Escherichia coli htpG – Chaperone protein HtpG

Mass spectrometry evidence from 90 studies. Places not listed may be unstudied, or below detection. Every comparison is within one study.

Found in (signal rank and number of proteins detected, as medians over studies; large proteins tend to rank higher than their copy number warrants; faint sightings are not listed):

  cultured cells (Escherichia coli with Escherichia virus T7) [no. 53 of 2700 (1 study)]
  cultured cells (Escherichia coli with Eggerthella lenta) [no. 74 of 1300 (1 study)]
  cultured cells (Escherichia coli with Piromyces finnis) [no. 92 of 1600 (1 study)]
  cultured cells [no. 110 of 1600 (73 studies, middle half 71 to 190)]
  adhered cells [no. 120 of 1000 (1 study)]
  cultured cells (Escherichia coli with Escherichia phage hildybeyeler) [no. 190 of 2400 (1 study)]
  bdelloplasts (Escherichia coli with Bdellovibrio bacteriovorus) [no. 120 of 670 (1 study)]
  biofilm [no. 330 of 2100 (2 studies, 320 to 340)]
  SNU-C5 cells (Homo sapiens with Escherichia coli) [no. 2800 of 9100 (1 study)]

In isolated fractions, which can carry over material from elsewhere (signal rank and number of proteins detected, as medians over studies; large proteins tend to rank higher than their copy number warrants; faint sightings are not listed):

  cultured cells, membrane vesicles, gradient fraction 8 [no. 59 of 2000 (1 study)]
  cultured cells, membrane vesicles [no. 60 of 1500 (1 study)]
  cultured cells, membrane vesicles, gradient fraction 10 [no. 53 of 1100 (1 study)]
  cultured cells, membrane vesicles, gradient fraction 7 [no. 70 of 2000 (1 study)]
  cultured cells, membrane vesicles, gradient fraction 11 [no. 72 of 1900 (1 study)]
  cultured cells, inclusion bodies [no. 64 of 1100 (1 study)]
  cultured cells, cell surface [no. 53 of 700 (1 study)]
  cultured cells, membranes [no. 91 of 2000 (1 study)]
  cultured cells, Tris-soluble fraction [no. 73 of 830 (1 study)]
  cultured cells, membrane vesicles, gradient fraction 6 [no. 120 of 2000 (1 study)]
  culture medium (Escherichia phage lambda with Escherichia coli) [no. 120 of 1500 (1 study)]
  cultured cells, membrane vesicles, gradient fraction 3 [no. 140 of 1600 (1 study)]
  cultured cells, soluble high molecular weight fraction [no. 160 of 1800 (1 study)]
  cultured cells, membrane vesicles, gradient fraction 5 [no. 170 of 2000 (1 study)]
  cultured cells, membrane vesicles, gradient fraction 4 [no. 200 of 2000 (1 study)]
  cultured cells, 20S particles [no. 160 of 1100 (1 study)]
  colony biofilm, outer membrane and extracellular matrix [no. 130 of 610 (1 study)]
  cultured cells, 30S ribosomal particles [no. 180 of 1000 (1 study)]
  cultured cells, OOPS interphase [no. 200 of 1100 (1 study)]
  cultured cells, soluble fraction [no. 290 of 2100 (1 study)]
  cultured cells, extracellular vesicles [no. 190 of 750 (1 study)]
  cultured cells, insoluble fraction [no. 270 of 1500 (4 studies, 110 to 310)]
  cultured cells, 40S particles [no. 260 of 1000 (1 study)]
  cultured cells, protein aggregates [no. 460 of 2400 (1 study)]

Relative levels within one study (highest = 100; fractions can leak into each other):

  fractions of cultured cells: membrane vesicles 100, membrane vesicles, gradient fraction 8 100, membrane vesicles, gradient fraction 10 87, membrane vesicles, gradient fraction 7 84, down to membrane vesicles, gradient fraction 4 53
  fractions of cultured cells: Tris-soluble fraction 100, Tris/Triton X-100-soluble fraction 15, Tris/SDS-soluble fraction 1

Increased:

  Escherichia coli MG1655 cells grown in LB | dnaKJ deletion vs wild type | 10-fold (n=2)
  Escherichia coli MG1655 cells grown in LB | dnaKJ and lon deletion vs wild type | 14-fold (n=2)
  Escherichia coli BW25113 cultures | CP4-57 prophage deletion vs wild type, mid-log in LB | 1.5-fold (n=3)
  Escherichia coli BW25113 cultures | ssrA deletion vs wild type, mid-log in LB | 1.6-fold (n=3)
  Escherichia coli BW25113 cultures carrying the pMW118 vector | ssrA deletion vs wild type, both with pMW118 vector | 1.6-fold (n=3)
  Escherichia coli MG1655 cultures | CP4-57 prophage deletion vs wild type, mid-log in LB | 1.6-fold (n=3)
  Escherichia coli K-12 cells | editing-deficient IleRS vs wild-type IleRS, both with clpB deletion and no added amino acid | 1.5-fold (n=4)
  Escherichia coli K-12 cells | editing-deficient IleRS vs wild-type IleRS, both with clpB deletion and valine added | 6.6-fold (n=4)
  Escherichia coli K-12 cells | editing-deficient IleRS vs wild-type IleRS, both with clpB deletion and norvaline added | 4.2-fold (n=4)
  Escherichia coli K-12 cells | valine added vs no addition, editing-deficient IleRS with clpB deletion | 4-fold (n=4); this study has 3 more such comparisons
  Escherichia coli W3110 Δrha cells carrying a rhamnose-inducible expression vector, grown in LB | periplasmic hGH production (Hbp signal peptide) vs empty vector | 1.8-fold (n=3)
  Escherichia coli W3110 Δrha cells carrying a rhamnose-inducible expression vector, grown in LB | periplasmic hGH production (OmpA signal peptide) vs empty vector | 1.7-fold (n=3)
  Escherichia coli W3110 Δrha cells carrying a rhamnose-inducible expression vector, grown in LB | periplasmic hGH production (PhoA signal peptide) vs empty vector | 2.9-fold (n=3)
  Escherichia coli K-12 DH5α cells grown in M9LB medium | early stationary phase vs exponential phase | 1.8-fold (n=3)
  OOPS interphase (protein-RNA adducts) from UV-cross-linked Escherichia coli K-12 DH5α cells grown in M9LB medium | early stationary phase vs exponential phase | 2.5-fold (n=3)
  Escherichia coli K-12 MG1655 cultures | lon E240K suppressor vs rnpA49 parent, both at 30 C | 1.4-fold (n=2)
  Escherichia coli K-12 MG1655 cultures | lon E240K suppressor vs rnpA49 parent, both at 40 C | 1.4-fold (n=2)
  Escherichia coli cells grown in M9 minimal medium | glucose plus casamino acids vs glucose only, strain LY177 | 1.7-fold (n=3)
  Escherichia coli BLR(DE3) cells grown in Luria Bertani broth | stationary phase (22 h) vs exponential phase (3 h) | 2.2-fold (n=5)
  engineered E. coli strain MX203 cultures | 0.5 mM IPTG vs no IPTG, phaB plasmid | 1.6-fold (n=3)
  human SNU-C5 colorectal cancer cells | EPEC-0 infection (2 h) vs uninfected | 7.6-fold (n=2)
  human SNU-C5 colorectal cancer cells | EPEC-1 infection (2 h) vs uninfected | 41-fold (n=2)
  human SNU-C5 colorectal cancer cells | EPEC-2 infection (2 h) vs uninfected | 31-fold (n=2)
  human SNU-C5 colorectal cancer cells | EPEC-1 TirAA infection (2 h) vs uninfected | 48-fold (n=2)

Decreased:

  Escherichia coli K-12 MG1655 cells grown in Gutnick minimal medium and nitrogen-starved for 24 h | sdsR deletion vs wild type | 1.3-fold (n=3)
  Escherichia coli ATCC 25922 grown to early stationary phase in Mueller-Hinton broth | nitroxoline-resistant mutant M10 vs wild type | 1.7-fold (n=4)
  Escherichia coli K-12 MG1655 cultures in minimal medium | 0.95 mM glyphosate from start (chronic) vs vehicle control | 2.2-fold (n=3)
  formatotrophic engineered Escherichia coli strains carrying a mevalonate pathway plasmid, grown on formate and glucose | K4M-derived strains (cnFDH) vs K4e parent (psFDH), during mevalonate production | 1.7-fold (n=4)
  engineered formatotrophic Escherichia coli K4 strains carrying the mevalonate pathway plasmid | K4M* strain vs K4e parental strain, during mevalonate production | 1.6-fold (n=4)
  engineered formatotrophic Escherichia coli K4 strains carrying the mevalonate pathway plasmid | evolved K4Me1 vs K4e parental strain, during mevalonate production | 2.1-fold (n=4)
  engineered formatotrophic Escherichia coli K4 strains carrying the mevalonate pathway plasmid | evolved K4Me2 vs K4e parental strain, during mevalonate production | 1.7-fold (n=4)
  engineered formatotrophic Escherichia coli K4 strains | K4M* strain vs K4e parental strain | 2.3-fold (n=3); this study has 2 more such comparisons

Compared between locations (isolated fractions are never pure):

  Escherichia coli K-12 MG1655 cells grown in LB to early stationary phase | Tris/Triton X-100-soluble fraction vs Tris-soluble fraction | 4.3-fold lower (n=3)
  Escherichia coli K-12 MG1655 cells grown in LB to early stationary phase | Tris/SDS-soluble fraction vs Tris-soluble fraction | 61-fold lower (n=3)
  Escherichia coli cultured cells | outer membrane vesicles vs parent whole bacteria | 2.7-fold higher (n=3)